**TRIM21 knockout versus control sgRNA in human OCI leukemia cells**

TRIM21 is a cytosolic E3 ubiquitin ligase and antibody Fc receptor. This study identifies it as the ligase that PRLX-93936 and BMS-214662, the latter developed as a farnesyltransferase inhibitor, recruit as molecular glues to degrade nucleoporins. Human OCI leukemia cells carrying a TRIM21-targeting CRISPR guide RNA were compared with cells carrying a scrambled guide, both given only DMSO vehicle.

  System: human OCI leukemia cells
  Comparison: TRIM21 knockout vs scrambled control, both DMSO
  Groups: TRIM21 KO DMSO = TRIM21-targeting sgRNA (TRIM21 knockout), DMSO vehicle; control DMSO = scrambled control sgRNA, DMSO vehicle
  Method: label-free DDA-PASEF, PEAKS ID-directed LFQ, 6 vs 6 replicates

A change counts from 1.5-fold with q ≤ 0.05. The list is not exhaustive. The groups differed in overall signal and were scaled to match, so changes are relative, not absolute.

Of 2745 proteins tested, none was higher and 1 lower in “TRIM21 KO DMSO” than in “control DMSO”.

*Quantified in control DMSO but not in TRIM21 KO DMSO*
  TRIM21, E3 ubiquitin-protein ligase TRIM21; 6/6 replicates

TRIM21 is detected in the control cells and not detected in the knockout cells, which confirms loss of the targeted ligase. Median protein levels in every cellular compartment are unchanged, so removing TRIM21 does not broadly disturb the proteome under these resting conditions.